**Rattus norvegicus Methionine synthase reductase (Mtrr)**

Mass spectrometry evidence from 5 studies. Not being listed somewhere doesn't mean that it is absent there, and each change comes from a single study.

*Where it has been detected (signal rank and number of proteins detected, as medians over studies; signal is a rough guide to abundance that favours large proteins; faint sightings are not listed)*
  cardiomyocytes — #3500 of 5500 (1 study)
  frontal cortex — #4300 of 6700 (1 study)
  neurointermediate lobe of pituitary — #4500 of 7000 (1 study)
  INS-1E cells — #7100 of 10000 (1 study)

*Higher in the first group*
  1 day of differentiation vs undifferentiated myoblasts, in membrane-enriched fraction of rat L6 myoblast cell line differentiated into myotubes: 1.5× (n=3)
  3 days of differentiation vs undifferentiated myoblasts, in membrane-enriched fraction of rat L6 myoblast cell line differentiated into myotubes: 1.9× (n=3)
  7-day myotubes vs undifferentiated myoblasts, in membrane-enriched fraction of rat L6 myoblast cell line differentiated into myotubes: 1.8× (n=3)

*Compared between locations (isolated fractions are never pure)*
  cytoplasm vs total lysate, in Rattus norvegicus INS-1E cells: 2.4× higher (n=3)